Caenorhabditis elegans CELE_F10E9.11 rRNA-processing protein FYV7 [Q95QL6]

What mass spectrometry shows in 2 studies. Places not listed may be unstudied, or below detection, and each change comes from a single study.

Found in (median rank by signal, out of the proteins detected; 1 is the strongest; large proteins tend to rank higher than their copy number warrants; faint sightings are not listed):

- gonad [#1500 of 2500 (1 study)]

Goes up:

- ncl-1 RNAi vs control RNAi at adult day 12 [whole adult Caenorhabditis elegans worms fed E. coli HT115]: 2-fold (n=5)

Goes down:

- tif-1A RNAi vs control RNAi at adult day 12 [whole adult Caenorhabditis elegans worms fed E. coli HT115]: 1.6-fold (n=5)
- adult day 12 vs adult day 2, both control RNAi [whole adult Caenorhabditis elegans worms fed E. coli HT115]: 3.7-fold (n=5)